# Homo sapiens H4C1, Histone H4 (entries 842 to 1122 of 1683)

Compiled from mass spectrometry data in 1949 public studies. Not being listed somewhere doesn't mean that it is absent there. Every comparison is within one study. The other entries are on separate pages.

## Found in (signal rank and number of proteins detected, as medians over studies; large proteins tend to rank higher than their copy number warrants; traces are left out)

• inner limiting membrane — #88 of 670 (1 study)
• MDA-MB-415 cells — #220 of 4000 (1 study)
• urothelial tumoroids — #220 of 3800 (1 study)
• urothelial tumor cells — #210 of 3700 (1 study)
• germinal vesicle oocytes — #270 of 6000 (1 study)
• HLE-B3 cells — #240 of 4600 (1 study)
• motor cortex — #200 of 3000 (1 study)
• medulla-derived Silk-Ovarioids — #86 of 580 (1 study)
• SCC61 cells — #210 of 3300 (1 study)
• mural thrombus — #150 of 1700 (1 study)
• cortex-derived Silk-Ovarioids — #88 of 580 (1 study)
• Huh1 cells — #280 of 5900 (2 studies, 1 to 560)
• DU145 cells — #290 of 6200 (2 studies, 230 to 350)
• tear fluid — #180 of 2400 (7 studies, 59 to 310)
• carotid atherosclerotic plaque — #210 of 3000 (2 studies, 12 to 400)
• articular cartilage middle zone — #40 of 110 (1 study)
• cytotrophoblast progenitor cells — #210 of 2900 (1 study)
• NP/inner annulus fibrosus — #120 of 990 (1 study)
• mature monocyte-derived dendritic cells (Homo sapiens with human herpesvirus 2) — #240 of 3800 (1 study)
• articular cartilage superficial zone — #44 of 120 (1 study)
• tooth dentine — #44 of 120 (1 study)
• HBLAK cells — #200 of 2400 (1 study)
• NT2-D1 cells — #290 of 4800 (1 study)
• U1 cells (Homo sapiens with Human immunodeficiency virus 1) — #340 of 6400 (1 study)
• feces (microbial community with Homo sapiens) — #98 of 500 (4 studies, 22 to 120)
• stool — #85 of 370 (1 study)
• MRC-5 cells (Homo sapiens with Simian adenovirus Y25 with Severe acute respiratory syndrome coronavirus 2) — #340 of 5900 (1 study)
• right atrium — #320 of 5200 (2 studies, 160 to 490)
• SUIT-2.028 cells — #190 of 1700 (1 study)
• tumor-associated macrophages — #310 of 4700 (2 studies, 210 to 420)
• articular cartilage deep zone — #46 of 99 (1 study)
• KM12L4a cells — #350 of 5600 (1 study)
• HEK293T cells (Homo sapiens with Human immunodeficiency virus 1) — #130 of 800 (1 study)
• Tig120 fibroblasts — #280 of 3500 (1 study)
• thrombus — #200 of 1800 (2 studies, 16 to 390)
• saliva — #110 of 520 (17 studies, middle half 66 to 170)
• olfactory bulb — #270 of 3000 (2 studies, 14 to 520)
• GSC456 glioblastoma stem cells — #410 of 7000 (1 study)
• amniotic fluid cells — #210 of 1800 (3 studies, 1 to 250)
• left atrial appendage — #230 of 2200 (1 study)
• frontal cortex — #300 of 3500 (6 studies, 120 to 1600)
• OSU-CLL cells — #150 of 840 (1 study)
• nucleus pulposus — #150 of 830 (1 study)
• H1792 cells — #280 of 2900 (1 study)
• differentiated neural progenitor cells — #400 of 5900 (1 study)
• endothelial cells — #350 of 4300 (1 study)
• bronchoalveolar lavage fluid — #230 of 1800 (5 studies, 2 to 280)
• vagina (microbial community with Homo sapiens) — #120 of 520 (1 study)
• dermal interstitial fluid — #120 of 480 (1 study)
• SiHa cells — #210 of 1400 (1 study)
• PANC-1 and stellate cell co-culture — #270 of 2200 (1 study)
• cerebrospinal fluid (Homo sapiens with Streptococcus pneumoniae) — #73 of 160 (1 study)
• skeletal muscle interstitial fluid — #110 of 380 (1 study)
• HCC1937 cells — #370 of 4100 (1 study)
• uterine fluid — #290 of 2400 (1 study)
• red blood cells — #130 of 480 (5 studies, 36 to 320)
• lymph — #95 of 250 (1 study)
• synovial fluid — #120 of 400 (2 studies, 56 to 180)
• bone marrow reticulocytes — #250 of 1700 (1 study)
• bone marrow plasma cells — #430 of 4900 (2 studies, 1 to 860)
• pluripotent stem cells — #460 of 5600 (1 study)
• blood — #190 of 950 (3 studies, 26 to 340)
• skeletal muscle myotubes — #370 of 3400 (2 studies, 29 to 720)
• naive pluripotent stem cells — #420 of 4300 (1 study)
• MNT-1 cells — #500 of 5800 (2 studies, 5 to 1000)
• annulus fibrosus — #70 of 100 (1 study)
• sweat — #210 of 920 (2 studies, 210 to 220)
• bladder cancer cell lines — #500 of 4900 (1 study)
• podocytes — #370 of 2700 (2 studies, 4 to 740)
• SU-DIPGXIII cells — #370 of 2600 (1 study)
• internal thoracic artery endothelial cells — #400 of 3000 (1 study)
• A549 cells (Homo sapiens with Influenza B virus) — #540 of 5300 (1 study)
• myospheres — #380 of 2500 (1 study)
• HCA2 fibroblasts — #350 of 2000 (1 study)
• premotor cortex — #480 of 3700 (1 study)
• cord blood plasma — #99 of 150 (1 study)
• carotid artery — #300 of 1300 (2 studies, 210 to 380)
• epithelial cells — #460 of 2900 (1 study)
• exhaled breath condensate — #140 of 270 (1 study)
• cerebrospinal fluid — #260 of 860 (12 studies, middle half 190 to 390)
• lens — #260 of 880 (2 studies, 160 to 350)
• NCI-H292 cells — #390 of 2000 (1 study)
• urine — #260 of 780 (12 studies, middle half 170 to 560)
• colon organoids — #540 of 3300 (3 studies, 7 to 790)
• infrarenal aorta — #460 of 2300 (1 study)
• umbilical artery — #220 of 500 (1 study)
• tumor interstitial fluid — #480 of 2200 (1 study)
• T24 cells — #560 of 3000 (3 studies, 1 to 1600)
• tear fluid and conjunctival cells — #340 of 1100 (1 study)
• neural retina — #300 of 810 (1 study)
• C-33 A cells — #400 of 1400 (1 study)
• feces — #270 of 610 (1 study)
• blood serum — #230 of 450 (8 studies, middle half 150 to 270)
• vitreous humor — #280 of 640 (3 studies, 130 to 380)
• hepatocyte-like cells — #650 of 3300 (1 study)
• RT-112 cells — #580 of 2600 (2 studies, 61 to 1100)
• SCC13 cells — #800 of 4400 (1 study)
• blood platelets — #550 of 1900 (2 studies, 360 to 740)
• blood plasma — #280 of 490 (8 studies, middle half 230 to 470)
• oocytes — #560 of 1900 (1 study)
• lymphoblastoid cells — #770 of 3600 (2 studies, 23 to 1500)
• bone marrow-derived mesenchymal stromal cells — #330 of 650 (1 study)
• induced hepatocytes — #1000 of 5900 (1 study)
• type 2 skeletal muscle fibers — #620 of 1900 (1 study)
• bone marrow stromal stem cells — #880 of 3700 (1 study)
• SNU-475 cells — #480 of 1000 (1 study)
• aqueous humor — #420 of 740 (6 studies, 120 to 630)
• OE19 cells — #890 of 3200 (1 study)
• menstrual blood-derived mesenchymal stem cells — #600 of 1300 (1 study)
• NCM460 cells — #630 of 1300 (1 study)
• H292 cells — #730 of 1700 (1 study)
• mammary epithelial and breast cancer cell lines — #1400 of 4300 (1 study)
• Hs68 cells — #750 of 1200 (1 study)
• HepaRG cells — #1100 of 2200 (3 studies, 200 to 1100)
• platelets — #1200 of 2800 (2 studies, 460 to 2000)
• right ventricle myocardium — #1700 of 2600 (1 study)

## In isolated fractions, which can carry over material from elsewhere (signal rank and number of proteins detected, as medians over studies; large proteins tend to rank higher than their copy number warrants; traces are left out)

• HEK293F cells, nucleus — #1 of 5100 (1 study)
• BLaER1 cells, chromatin — #1 of 4800 (1 study)
• MDA-MB-231 cells, nucleus — #1 of 4600 (1 study)
• SH-SY5Y cells, plasma membrane — #1 of 4600 (1 study)
• IMR-5 cells, plasma membrane — #1 of 4500 (1 study)
• kidney organoids, extracellular matrix — #1 of 3500 (1 study)
• HEK293 cells, Sarkosyl-soluble fraction — #1 of 3300 (1 study)
• KBM-7 cells, chromatin — #1 of 3200 (1 study)
• HEK293 cells, exported nanoparticle-condensate complexes — #1 of 2500 (1 study)
• MDA-MB-231 cells, mitochondria — #1 of 2100 (1 study)
• T47D cells, mitochondria — #1 of 2100 (1 study)
• lung, extracellular vesicles — #1 of 1800 (1 study)
• K562 cells, extracellular vesicles — #1 of 1700 (2 studies)
• kidney tubulointerstitium, extracellular matrix-enriched fraction — #1 of 1500 (1 study)
• LAPC-4 cells, extracellular vesicles — #2 of 5600 (1 study)
• SK-N-BE(2)-C cells, plasma membrane — #2 of 4900 (1 study)
• endothelial cells, extracellular vesicles — #1 of 1100 (1 study)
• neuroblastoma xenograft, plasma membrane — #2 of 4300 (1 study)
• glomerulus, extracellular matrix-enriched fraction — #1 of 1100 (1 study)
• LNCaP cells, extracellular vesicles — #2 of 3800 (1 study)
• spinal microtissues, culture medium — #1 of 830 (1 study)
• HEK293 cells, extracellular vesicles — #1 of 770 (1 study)
• KG-1a cells, SMA-resistant membranes — #2 of 2700 (1 study)
• iPSC-derived cardiac fibroblast matrix, decellularized extracellular matrix — #3 of 5700 (1 study)
• naive pluripotent stem cells, chromatin — #3 of 5600 (1 study)
• CD8+ T cells, extracellular vesicles — #1 of 580 (1 study)
• foreskin fibroblasts, nucleus — #3 of 4500 (1 study)
• NLF cells, plasma membrane — #3 of 4300 (1 study)
• glioblastoma cells, mitochondria-associated membranes — #4 of 7500 (1 study)
• IMR-90 cells, insoluble fraction — #4 of 7300 (1 study)
• 16HBE14o- cells, microvesicles — #3 of 3800 (1 study)
• SU-DHL-5 cells, chromatin — #3 of 3400 (1 study)
• Kelly cells, plasma membrane — #3 of 3400 (1 study)
• H1299 cells, nuclear inclusions — #3 of 3300 (1 study)
• U-87 MG cells, histones — #1 of 320 (1 study)
• NB-EBC1 cells, plasma membrane — #4 of 5000 (1 study)
• HAP1 cells, mitochondria — #3 of 2700 (1 study)
• fetal cortex cerebroids, cellular CHAPS-soluble fraction — #3 of 2700 (1 study)
• brain microvascular endothelial cells, extracellular vesicles (Homo sapiens with Escherichia coli) — #2 of 1200 (1 study)
• RPE1 cells, chromatin — #4 of 4600 (1 study)
• circulating angiogenic cells, culture medium — #2 of 1100 (1 study)
• HEK293T cells, SDS-insoluble fraction — #1 of 280 (1 study)
• U2OS cells, nucleus — #3 of 2300 (2 studies, 2 to 4)
• MIA PaCa-2 cells, membranes — #3 of 2300 (1 study)
• AC16 cells, extracellular vesicles — #3 of 2000 (1 study)
• 16HBE14o- cells, extracellular vesicles — #2 of 830 (1 study)
• MCF7 cells, membrane and organelle fraction — #3 of 1800 (1 study)
• ARPE-19 cells, extracellular vesicles — #3 of 1700 (1 study)
• PLB-985 cells, extracellular vesicles — #3 of 1500 (1 study)
• kidney organoids, cellular fraction — #5 of 4100 (1 study)
• RL95-2 cells, extracellular vesicles — #3 of 1400 (1 study)
• SUM159PT cells, lipid droplets — #2 of 620 (1 study)
• HL-60 cells, SMA-resistant membranes — #3 of 1400 (1 study)
• NGP cells, plasma membrane — #6 of 5500 (1 study)
• lung, soluble fraction — #4 of 2300 (1 study)
• breast adipose tissue, extracellular vesicles — #4 of 2300 (1 study)
• activated naive B cells, cytoplasm — #2 of 560 (1 study)
• fibroblasts, nucleus (Homo sapiens with Murine respirovirus) — #7 of 6600 (1 study)
• fibroblasts, nucleus — #7 of 6600 (1 study)
• virions (Zaire ebolavirus with Homo sapiens) — #5 of 3300 (1 study)
• cerebral cortex, microvessels — #7 of 6100 (1 study)
• metastatic melanoma tissue, extracellular vesicles — #7 of 6000 (1 study)
• activated naive B cells, organelles — #2 of 470 (1 study)
• SH-SY5Y cells, extracellular neuromelanin-like granules — #4 of 1900 (1 study)
• H9 embryonic stem cells, acid extractome — #1 of 110 (1 study)
• fetal cortex cerebroids, soluble ECM fraction — #5 of 2800 (1 study)
• SupT1 cells, virions (Homo sapiens with Human immunodeficiency virus 1) — #2 of 370 (1 study)
• HT-29 cells, extracellular vesicles — #5 of 2300 (1 study)
• HT-1197 cells, amyloid fraction — #4 of 1500 (1 study)
• rhabdomyosarcoma cells, membranes — #7 of 4500 (1 study)
• endothelial cells, insoluble aggregate fraction — #1 of 90 (1 study)
• MDA-MB-231 cells, cytosol — #7 of 4200 (1 study)
• U2OS cells, chromatin — #6 of 3600 (2 studies, 4 to 9)
• natural killer cells, extracellular vesicles — #3 of 700 (1 study)
• RS4;11 cells, cell surface — #6 of 2600 (1 study)
• SK-OV-3 cells, extracellular vesicles — #4 of 1200 (1 study)
• MCF7 cells, nucleus — #4 of 980 (1 study)
• A549 cells, nucleus — #5 of 1500 (1 study)
• PLB-985 cells, extracellular vesicles (Homo sapiens with Aspergillus fumigatus) — #5 of 1500 (1 study)
• COLO 205 cells, extracellular vesicles — #6 of 2100 (1 study)
• 16HBE14o- cells, microvesicles (Homo sapiens with Mycobacteroides abscessus) — #9 of 4500 (1 study)
• kidney tubulointerstitium, cellular fraction — #6 of 2000 (1 study)
• AGS cells, extracellular vesicles (Homo sapiens with Helicobacter pylori) — #6 of 1600 (1 study)
• breast cancer bone metastatic cells, Dact1 condensates — #5 of 1100 (1 study)
• MCF-12F cells, mitochondria — #7 of 2100 (1 study)
• prostate cancer cells, culture medium — #10 of 3600 (2 studies, 6 to 13)
• AGS cells, extracellular vesicles — #6 of 1400 (1 study)
• T cells, extracellular vesicles — #4 of 560 (1 study)
• MRC-5 cells, membranes — #9 of 2800 (1 study)
• activated naive B cells, membranes — #3 of 290 (1 study)
• HCT116 cells, nucleus — #10 of 3100 (4 studies, 1 to 560)
• dermal fibroblasts, extracellular matrix — #7 of 1400 (1 study)
• NCCIT cells, membranes — #11 of 3400 (1 study)
• U2OS cells, SDS-insoluble fraction — #6 of 1000 (1 study)
• A549 cells, late endosomes (Homo sapiens with Influenza A virus) — #17 of 7200 (1 study)
• PNT2 cells, membranes — #11 of 3000 (1 study)
• NBL-S cells, plasma membrane — #14 of 4800 (1 study)
• coronary artery endothelial cells, nucleus — #7 of 1200 (1 study)
• apoptotic bodies, extracellular vesicles — #10 of 2200 (1 study)
• culture medium, virions — #1 of 22 (1 study)
• C91/PL cells, virions (Homo sapiens with Human T-lymphotropic virus 1) — #10 of 2100 (1 study)
• retina, extracellular vesicles — #8 of 1300 (1 study)
• MDS-L cells, nucleus — #11 of 2400 (1 study)
• SEM cells, cell surface — #11 of 2400 (1 study)
• Caco-2 cells, culture medium — #10 of 2100 (2 studies, 9 to 12)
• RPE1 cells, DNA-protein cross-links — #11 of 2200 (1 study)
• fetal cortex cerebroids, insoluble extracellular matrix fraction — #12 of 2500 (1 study)
• regulatory T cells, extracellular vesicles — #7 of 840 (1 study)
• MOLM-14 cells, extracellular vesicles — #13 of 2800 (1 study)
• BEL-1 cells, cell surface — #12 of 2300 (1 study)
• 3D bone model, culture medium — #12 of 2300 (1 study)
• CD4+ T cells, extracellular vesicles — #8 of 1000 (1 study)
• myoblasts, membranes — #14 of 3000 (1 study)
• Jurkat cells, SMA-resistant membranes — #10 of 1500 (1 study)
• H1299 cells, extracellular vesicles — #7 of 640 (1 study)
• K562 cells, mitochondria soluble fraction — #13 of 2200 (1 study)
• HCT116 cells, extracellular vesicles — #10 of 1200 (2 studies, 9 to 11)
• trophectoderm stem cells, nanovesicles — #13 of 2100 (1 study)
• THP-1 macrophages, culture medium — #10 of 1100 (2 studies, 4 to 15)
• LoVo cells, extracellular vesicles — #13 of 2000 (1 study)
• colorectal cancer organoids, culture medium — #18 of 3700 (1 study)
• K562 cells, mitochondria insoluble fraction — #16 of 2700 (1 study)
• BV-173 cells, cell surface — #16 of 2500 (1 study)
• activated naive B cells, nucleus — #3 of 86 (1 study)
• tumoroids, culture medium — #9 of 760 (1 study)
• HEK293 cells, chromatin — #22 of 4500 (1 study)
• HEK293T cells, extracellular vesicles — #16 of 2300 (4 studies, 13 to 42)
• AMO-1 cells, cell surface — #17 of 2600 (1 study)
• cerebral organoids, extracellular vesicles — #12 of 1300 (1 study)
• placental mesenchymal stromal cells, extracellular vesicles — #10 of 880 (1 study)
• HEK293 cells, mitochondria — #20 of 3400 (5 studies, 1 to 150)
• liver, low-speed pellet — #21 of 3600 (1 study)
• OMM2.5 cells, extracellular vesicles — #14 of 1600 (1 study)
• brain microvessels, microvessels — #15 of 1600 (1 study)
• NALM-6 cells, SMA-resistant membranes — #9 of 580 (1 study)
• lung, insoluble fraction — #14 of 1400 (1 study)
• myeloma plasma cells, cell surface — #17 of 2000 (1 study)
• HL-60 cells, nucleus — #16 of 1600 (2 studies, 4 to 27)
• stromal vascular fraction, extracellular vesicles — #8 of 390 (1 study)
• Caco-2 cells, extracellular vesicles — #17 of 1700 (1 study)
• placenta, culture medium — #8 of 360 (1 study)
• HEK293F cells, microsomes — #25 of 3500 (1 study)
• MDA-MB-231 cells, extracellular vesicles — #15 of 1200 (9 studies, middle half 8 to 17)
• SK-N-AS cells, plasma membrane — #29 of 4400 (1 study)
• REH cells, cell surface — #21 of 2300 (1 study)
• 786-O cells, extracellular vesicles — #12 of 690 (1 study)
• brain, extracellular matrix — #16 of 1200 (1 study)
• COLO 205 cells, culture medium — #22 of 2200 (1 study)
• wound fluid, peptide fraction (<30 kDa filtrate) — #14 of 840 (1 study)
• HPDE6-C7 cells, cell-derived extracellular matrix — #12 of 570 (1 study)
• SK-BR-3 cells, membranes — #25 of 2500 (1 study)
• skin fibroblasts, extracellular vesicles — #12 of 520 (1 study)
• iPSC-derived astrocytes, extracellular vesicles (Homo sapiens with JC polyomavirus) — #32 of 3600 (1 study)
• glomerulus, cellular fraction — #26 of 2300 (1 study)
• A549 cells, early endosomes (Homo sapiens with Influenza A virus) — #47 of 7400 (1 study)
• SUP-B15 cells, cell surface — #27 of 2300 (1 study)
• CD8+ T cell blasts, extracellular vesicles — #5 of 71 (1 study)
• HEK293 cells, nucleus — #21 of 1200 (1 study)
• ovary, extracellular matrix-enriched fraction — #9 of 220 (1 study)
• MCF7 cells, extracellular vesicles — #27 of 2000 (5 studies, 1 to 120)
• musculoskeletal amyloidoma, Congo red-positive regions — #10 of 260 (1 study)
• umbilical vein endothelial cells, mitochondria — #35 of 2900 (1 study)
• RPMI 8226 cells, cell surface — #38 of 3400 (1 study)
• K562 cells, SMA-resistant membranes — #18 of 710 (1 study)
• ASC52telo cells, extracellular vesicles — #42 of 3700 (1 study)